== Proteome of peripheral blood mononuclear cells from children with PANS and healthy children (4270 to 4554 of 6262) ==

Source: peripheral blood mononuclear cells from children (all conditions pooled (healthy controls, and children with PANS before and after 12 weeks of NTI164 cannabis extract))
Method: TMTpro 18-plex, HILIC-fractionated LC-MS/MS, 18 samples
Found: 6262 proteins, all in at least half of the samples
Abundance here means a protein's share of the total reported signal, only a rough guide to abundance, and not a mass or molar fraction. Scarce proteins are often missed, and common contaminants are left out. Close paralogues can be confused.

STX6 – Syntaxin-6	31 ppm
RAB34 – Ras-related protein Rab-34	31 ppm
MRPL21 – Large ribosomal subunit protein bL21m	31 ppm
NTPCR – Cancer-related nucleoside-triphosphatase	31 ppm
TIMM13 – Mitochondrial import inner membrane translocase subunit Tim13	31 ppm
CEACAM6 – Cell adhesion molecule CEACAM6	31 ppm
CA5B – Carbonic anhydrase 5B, mitochondrial	31 ppm
NUMBL – Numb-like protein	30 ppm
PACSIN1 – Protein kinase C and casein kinase substrate in neurons protein 1	30 ppm
LRMDA – Leucine-rich melanocyte differentiation-associated protein	30 ppm
ATP6AP2 – Renin receptor	30 ppm
WDR48 – WD repeat-containing protein 48	30 ppm
WWP2 – NEDD4-like E3 ubiquitin-protein ligase WWP2	30 ppm
C11orf54 – Ester hydrolase C11orf54	30 ppm
PLCB4 – 1-phosphatidylinositol 4,5-bisphosphate phosphodiesterase beta-4	30 ppm
GOLM2 – Protein GOLM2	30 ppm
DCAF13 – DDB1- and CUL4-associated factor 13	30 ppm
ATP6V0C – V-type proton ATPase 16 kDa proteolipid subunit c	30 ppm
GRWD1 – Glutamate-rich WD repeat-containing protein 1	30 ppm
SMYD3 – Histone-lysine N-methyltransferase SMYD3	30 ppm
USP3 – Ubiquitin carboxyl-terminal hydrolase 3	30 ppm
LIG1 – DNA ligase 1	30 ppm
TRIM26 – Tripartite motif-containing protein 26	30 ppm
INTS6 – Integrator complex subunit 6	30 ppm
SUZ12 – Polycomb protein SUZ12	30 ppm
TSC22D3 – TSC22 domain family protein 3	30 ppm
REXO2 – Oligoribonuclease, mitochondrial	30 ppm
RHCE – Blood group Rh(CE) polypeptide	30 ppm
DNM3 – Dynamin-3	30 ppm
NTHL1 – Endonuclease III-like protein 1	30 ppm
GFM2 – Ribosome-releasing factor 2, mitochondrial	30 ppm
SIGLEC7 – Sialic acid-binding Ig-like lectin 7	30 ppm
CLDN3 – Claudin-3	30 ppm
FOXO1 – Forkhead box protein O1	30 ppm
BCKDHB – 2-oxoisovalerate dehydrogenase subunit beta, mitochondrial	30 ppm
UBFD1 – Ubiquitin domain-containing protein UBFD1	30 ppm
CREBBP – CREB-binding protein	30 ppm
FOXRED1 – FAD-dependent oxidoreductase domain-containing protein 1	30 ppm
PAIP2 – Polyadenylate-binding protein-interacting protein 2	30 ppm
GGT1/GGT2P/GGT3P – Glutathione hydrolase 1 proenzyme	30 ppm
INTS14 – Integrator complex subunit 14	30 ppm
SLC39A11 – Zinc transporter ZIP11	30 ppm
CUTA – Protein CutA	30 ppm
SAP130 – Histone deacetylase complex subunit SAP130	30 ppm
RBM42 – RNA-binding protein 42	30 ppm
LMAN2L – VIP36-like protein	30 ppm
STAT4 – Signal transducer and activator of transcription 4	30 ppm
TAF6 – Transcription initiation factor TFIID subunit 6	30 ppm
F8A1 – 40-kDa huntingtin-associated protein	30 ppm
STXBP1 – Syntaxin-binding protein 1	30 ppm
TMEM214 – Transmembrane protein 214	30 ppm
PYCR3 – Pyrroline-5-carboxylate reductase 3	30 ppm
PSMG1 – Proteasome assembly chaperone 1	30 ppm
PLEKHO1 – Pleckstrin homology domain-containing family O member 1	30 ppm
AATF – Protein AATF	30 ppm
EIF4EBP1 – Eukaryotic translation initiation factor 4E-binding protein 1	30 ppm
KATNA1 – Katanin p60 ATPase-containing subunit A1	30 ppm
SERF2 – Small EDRK-rich factor 2	30 ppm
OCIAD2 – OCIA domain-containing protein 2	30 ppm
TRAF6 – TNF receptor-associated factor 6	29 ppm
ZFYVE1 – Zinc finger FYVE domain-containing protein 1	29 ppm
RFLNB – Refilin-B	29 ppm
IFI30 – Gamma-interferon-inducible lysosomal thiol reductase	29 ppm
NPTN – Neuroplastin	29 ppm
FKBP11 – Peptidyl-prolyl cis-trans isomerase FKBP11	29 ppm
APTX – Aprataxin	29 ppm
PNO1 – RNA-binding protein PNO1	29 ppm
AGPAT5 – 1-acyl-sn-glycerol-3-phosphate acyltransferase epsilon	29 ppm
STX16 – Syntaxin-16	29 ppm
GNG11/GNGT1 – Guanine nucleotide-binding protein G(I)/G(S)/G(O) subunit gamma-11	29 ppm
TFEB – Transcription factor EB	29 ppm
BSDC1 – BSD domain-containing protein 1	29 ppm
AGPAT1 – 1-acyl-sn-glycerol-3-phosphate acyltransferase alpha	29 ppm
NOL10 – Nucleolar protein 10	29 ppm
PLOD1 – Procollagen-lysine,2-oxoglutarate 5-dioxygenase 1	29 ppm
ZNF787 – Zinc finger protein 787	29 ppm
PRKX/PRKY – cAMP-dependent protein kinase catalytic subunit PRKX	29 ppm
DCTD – Deoxycytidylate deaminase	29 ppm
SETD1A – Histone-lysine N-methyltransferase SETD1A	29 ppm
HDDC2 – 5'-deoxynucleotidase HDDC2	29 ppm
UHRF2 – E3 ubiquitin-protein ligase UHRF2	29 ppm
TRAF7 – E3 ubiquitin-protein ligase TRAF7	29 ppm
GLUL – Glutamine synthetase	29 ppm
ARMC10 – Armadillo repeat-containing protein 10	29 ppm
VNN2 – Pantetheine hydrolase VNN2	29 ppm
DCTN5 – Dynactin subunit 5	29 ppm
PRPF18 – Pre-mRNA-splicing factor 18	29 ppm
AQP1 – Aquaporin-1	29 ppm
COMMD5 – COMM domain-containing protein 5	29 ppm
SGK3 – Serine/threonine-protein kinase Sgk3	29 ppm
RPS17 – Small ribosomal subunit protein eS17	29 ppm
STAP1 – Signal-transducing adaptor protein 1	29 ppm
MZB1 – Marginal zone B- and B1-cell-specific protein	29 ppm
TMEM70 – Transmembrane protein 70, mitochondrial	29 ppm
UBAC1 – Ubiquitin-associated domain-containing protein 1	29 ppm
MCRS1 – Microspherule protein 1	29 ppm
TUBB – Tubulin beta chain	29 ppm
KDSR – 3-ketodihydrosphingosine reductase	29 ppm
NF2 – Merlin	29 ppm
VEZF1 – Vascular endothelial zinc finger 1	29 ppm
CAMK1D – Calcium/calmodulin-dependent protein kinase type 1D	29 ppm
BUD13 – BUD13 homolog	29 ppm
MSH3 – DNA mismatch repair protein Msh3	29 ppm
RBBP9 – Serine hydrolase RBBP9	29 ppm
FAM76B – Protein FAM76B	29 ppm
C1S – Complement C1s subcomponent	29 ppm
HYI – Putative hydroxypyruvate isomerase	28 ppm
PPP2R5C – Serine/threonine-protein phosphatase 2A 56 kDa regulatory subunit gamma isoform	28 ppm
NDUFAF4 – NADH dehydrogenase [ubiquinone] 1 alpha subcomplex assembly factor 4	28 ppm
POFUT1 – GDP-fucose protein O-fucosyltransferase 1	28 ppm
SNX11 – Sorting nexin-11	28 ppm
CRELD2 – Protein disulfide isomerase CRELD2	28 ppm
TMPPE – Transmembrane protein with metallophosphoesterase domain	28 ppm
MRPL1 – Large ribosomal subunit protein uL1m	28 ppm
SLC16A1 – Monocarboxylate transporter 1	28 ppm
ZC3HC1 – Zinc finger C3HC-type protein 1	28 ppm
NUDT9 – ADP-ribose pyrophosphatase, mitochondrial	28 ppm
BACH1 – Transcription regulator protein BACH1	28 ppm
MINDY2 – Ubiquitin carboxyl-terminal hydrolase MINDY-2	28 ppm
GID8 – Glucose-induced degradation protein 8 homolog	28 ppm
OS9 – Protein OS-9	28 ppm
HMOX1 – Heme oxygenase 1	28 ppm
RAC1 – Ras-related C3 botulinum toxin substrate 1	28 ppm
PRKAR1B – cAMP-dependent protein kinase type I-beta regulatory subunit	28 ppm
TK2 – Thymidine kinase 2, mitochondrial	28 ppm
RTN3 – Reticulon-3	28 ppm
PITPNC1 – Cytoplasmic phosphatidylinositol transfer protein 1	28 ppm
MT-ND5 – NADH-ubiquinone oxidoreductase chain 5	28 ppm
PIEZO1 – Piezo-type mechanosensitive ion channel component 1	28 ppm
BBX – HMG box transcription factor BBX	28 ppm
FNBP4 – Formin-binding protein 4	28 ppm
KLC4 – Kinesin light chain 4	28 ppm
SF3B5 – Splicing factor 3B subunit 5	28 ppm
NDUFAF3 – NADH dehydrogenase [ubiquinone] 1 alpha subcomplex assembly factor 3	28 ppm
SBNO1 – Protein strawberry notch homolog 1	28 ppm
GMPR – GMP reductase 1	28 ppm
ABHD17B – Alpha/beta hydrolase domain-containing protein 17B	28 ppm
HCCS – Holocytochrome c-type synthase	28 ppm
TMEM192 – Transmembrane protein 192	28 ppm
LAMTOR4 – Ragulator complex protein LAMTOR4	28 ppm
MYD88 – Myeloid differentiation primary response protein MyD88	28 ppm
NFKBIB – NF-kappa-B inhibitor beta	28 ppm
ITSN1 – Intersectin-1	28 ppm
WDR13 – WD repeat-containing protein 13	28 ppm
RBP7 – Retinoid-binding protein 7	28 ppm
PPP3CC – Serine/threonine-protein phosphatase 2B catalytic subunit gamma isoform	28 ppm
ADISSP – Adipose-secreted signaling protein	28 ppm
MME – Neprilysin	28 ppm
PRKAB2 – 5'-AMP-activated protein kinase subunit beta-2	28 ppm
WASF3 – Actin-binding protein WASF3	28 ppm
ABCB1 – ATP-dependent translocase ABCB1	28 ppm
FAS – Tumor necrosis factor receptor superfamily member 6	28 ppm
ZC3H7B – Zinc finger CCCH domain-containing protein 7B	27 ppm
ALG11 – GDP-Man:Man(3)GlcNAc(2)-PP-Dol alpha-1,2-mannosyltransferase	27 ppm
SESTD1 – SEC14 domain and spectrin repeat-containing protein 1	27 ppm
TAF7 – Transcription initiation factor TFIID subunit 7	27 ppm
NOL9 – Polynucleotide 5'-hydroxyl-kinase NOL9	27 ppm
YME1L1 – ATP-dependent zinc metalloprotease YME1L1	27 ppm
ZHX2 – Zinc fingers and homeoboxes protein 2	27 ppm
MRPL47 – Large ribosomal subunit protein uL29m	27 ppm
FCHSD2 – F-BAR and double SH3 domains protein 2	27 ppm
RSBN1 – Lysine-specific demethylase 9	27 ppm
LDAH – Lipid droplet-associated hydrolase	27 ppm
ZNF830 – Zinc finger protein 830	27 ppm
BRAP – BRCA1-associated protein	27 ppm
LMBRD2 – G-protein coupled receptor-associated protein LMBRD2	27 ppm
GPAA1 – GPI-anchor transamidase component GPAA1	27 ppm
JCHAIN – Immunoglobulin J chain	27 ppm
RIPK3 – Receptor-interacting serine/threonine-protein kinase 3	27 ppm
MORF4L1 – Mortality factor 4-like protein 1	27 ppm
DOP1B – Protein DOP1B	27 ppm
MSRB2 – Methionine-R-sulfoxide reductase B2, mitochondrial	27 ppm
NOP9 – Nucleolar protein 9	27 ppm
TDRD7 – Tudor domain-containing protein 7	27 ppm
CTSH – Pro-cathepsin H	27 ppm
CRELD1 – Cysteine-rich with EGF-like domain protein 1	27 ppm
YTHDF1 – YTH domain-containing family protein 1	27 ppm
XIAP – E3 ubiquitin-protein ligase XIAP	27 ppm
CLEC2L – C-type lectin domain family 2 member L	27 ppm
MRPS18A – Large ribosomal subunit protein mL66	27 ppm
MIPEP – Mitochondrial intermediate peptidase	27 ppm
GPS2 – G protein pathway suppressor 2	27 ppm
SRCAP – Helicase SRCAP	27 ppm
HPS3 – BLOC-2 complex member HPS3	27 ppm
SPPL2A – Signal peptide peptidase-like 2A	27 ppm
HVCN1 – Voltage-gated hydrogen channel 1	27 ppm
BRD7 – Bromodomain-containing protein 7	27 ppm
DHTKD1 – 2-oxoadipate dehydrogenase complex component E1	26 ppm
SNX20 – Sorting nexin-20	26 ppm
CAMP – Cathelicidin antimicrobial peptide	26 ppm
DDX56 – Probable ATP-dependent RNA helicase DDX56	26 ppm
RBL2 – Retinoblastoma-like protein 2	26 ppm
TAF9/TAF9B – Transcription initiation factor TFIID subunit 9	26 ppm
CENPE – Centromere-associated protein E	26 ppm
SFXN5 – Sideroflexin-5	26 ppm
BRI3BP – BRI3-binding protein	26 ppm
RAB3C – Ras-related protein Rab-3C	26 ppm
SEPHS2 – Selenide, water dikinase 2	26 ppm
MRPS2 – Small ribosomal subunit protein uS2m	26 ppm
PTRH2 – Peptidyl-tRNA hydrolase 2, mitochondrial	26 ppm
PPOX – Protoporphyrinogen oxidase	26 ppm
CCDC134 – Coiled-coil domain-containing protein 134	26 ppm
SYPL1 – Synaptophysin-like protein 1	26 ppm
EXOSC6 – Exosome complex component MTR3	26 ppm
BTN3A3 – Butyrophilin subfamily 3 member A3	26 ppm
PLSCR1/PLSCR2 – Phospholipid scramblase 1	26 ppm
GEMIN4 – Gem-associated protein 4	26 ppm
CAMKK2 – Calcium/calmodulin-dependent protein kinase kinase 2	26 ppm
FAM234A – Protein FAM234A	26 ppm
WDR46 – WD repeat-containing protein 46	26 ppm
ANTXR2 – Anthrax toxin receptor 2	26 ppm
LSM1 – U6 snRNA-associated Sm-like protein LSm1	26 ppm
SMIM12 – Small integral membrane protein 12	26 ppm
HYCC2 – Hyccin 2	26 ppm
NDUFAF2 – NADH dehydrogenase [ubiquinone] 1 alpha subcomplex assembly factor 2	26 ppm
TNIP1 – TNFAIP3-interacting protein 1	26 ppm
RNASE3 – Eosinophil cationic protein	26 ppm
TMEM63B – Mechanosensitive cation channel TMEM63B	26 ppm
ELOA – Elongin-A	26 ppm
DUSP12 – Dual specificity protein phosphatase 12	26 ppm
UTP23 – rRNA-processing protein UTP23 homolog	26 ppm
LENG1 – Leukocyte receptor cluster member 1	26 ppm
ZDHHC5 – Palmitoyltransferase ZDHHC5	26 ppm
ITGB7 – Integrin beta-7	26 ppm
CEP97 – Centrosomal protein of 97 kDa	26 ppm
SLC1A5 – Neutral amino acid transporter B(0)	26 ppm
SERPINF1 – Pigment epithelium-derived factor	26 ppm
BTLA – B- and T-lymphocyte attenuator	26 ppm
P3H1 – Prolyl 3-hydroxylase 1	26 ppm
GSTT1 – Glutathione S-transferase theta-1	26 ppm
FRMD8 – FERM domain-containing protein 8	26 ppm
PHF11 – PHD finger protein 11	25 ppm
SASH3 – SAM and SH3 domain-containing protein 3	25 ppm
LHFPL2 – LHFPL tetraspan subfamily member 2 protein	25 ppm
FBXO22 – F-box only protein 22	25 ppm
MRPL40 – Large ribosomal subunit protein mL40	25 ppm
BRAF – Serine/threonine-protein kinase B-raf	25 ppm
MEAK7 – MTOR-associated protein MEAK7	25 ppm
RFX5 – DNA-binding protein RFX5	25 ppm
POLR1C – DNA-directed RNA polymerases I and III subunit RPAC1	25 ppm
NPC1 – NPC intracellular cholesterol transporter 1	25 ppm
TAPBPL – Tapasin-related protein	25 ppm
ATXN2 – Ataxin-2	25 ppm
CBR3 – Carbonyl reductase [NADPH] 3	25 ppm
ARSB – Arylsulfatase B	25 ppm
SLC30A7 – Zinc transporter 7	25 ppm
FUCA2 – Plasma alpha-L-fucosidase	25 ppm
CCNY – Cyclin-Y	25 ppm
VAMP5 – Vesicle-associated membrane protein 5	25 ppm
TMEM165 – Putative divalent cation/proton antiporter TMEM165	25 ppm
RABIF – Guanine nucleotide exchange factor MSS4	25 ppm
GNLY – Granulysin	25 ppm
WDR81 – WD repeat-containing protein 81	25 ppm
SLC35A4 – SLC35A4 upstream open reading frame protein	25 ppm
BLTP1 – Bridge-like lipid transfer protein family member 1	25 ppm
ACSF2 – Medium-chain acyl-CoA ligase ACSF2, mitochondrial	25 ppm
LBP – Lipopolysaccharide-binding protein	25 ppm
CTSB – Cathepsin B	25 ppm
REPS2 – RalBP1-associated Eps domain-containing protein 2	25 ppm
EIF5A2 – Eukaryotic translation initiation factor 5A-2	25 ppm
RNF181 – E3 ubiquitin-protein ligase RNF181	25 ppm
NMNAT1 – Nicotinamide/nicotinic acid mononucleotide adenylyltransferase 1	25 ppm
RIOX2 – Ribosomal oxygenase 2	25 ppm
ENAH – Protein enabled homolog	25 ppm
PTPRCAP – Protein tyrosine phosphatase receptor type C-associated protein	25 ppm
HOOK1 – Protein Hook homolog 1	24 ppm
IL6ST – Interleukin-6 receptor subunit beta	24 ppm
CYP4F3/CYP4F2 – Cytochrome P450 4F3	24 ppm
AKAP17A – A-kinase anchor protein 17A	24 ppm
REEP4 – Receptor expression-enhancing protein 4	24 ppm
MTRES1 – Mitochondrial transcription rescue factor 1	24 ppm
HDAC5 – Histone deacetylase 5	24 ppm
COA4 – Cytochrome c oxidase assembly factor 4 homolog, mitochondrial	24 ppm
TCF25 – Ribosome quality control complex subunit TCF25	24 ppm
FBXO7 – F-box only protein 7	24 ppm
CDC37L1 – Hsp90 co-chaperone Cdc37-like 1	24 ppm
MKI67 – Proliferation marker protein Ki-67	24 ppm
UBASH3A – Ubiquitin-associated and SH3 domain-containing protein A	24 ppm
GATD1 – Glutamine amidotransferase-like class 1 domain-containing protein 1	24 ppm
SLC35B2 – Adenosine 3'-phospho 5'-phosphosulfate transporter 1	24 ppm
CNOT11 – CCR4-NOT transcription complex subunit 11	24 ppm
COA3 – Cytochrome c oxidase assembly factor 3 homolog, mitochondrial	24 ppm
TAF4 – Transcription initiation factor TFIID subunit 4	24 ppm
HSPBP1 – Hsp70-binding protein 1	24 ppm
TDRKH – Tudor and KH domain-containing protein	24 ppm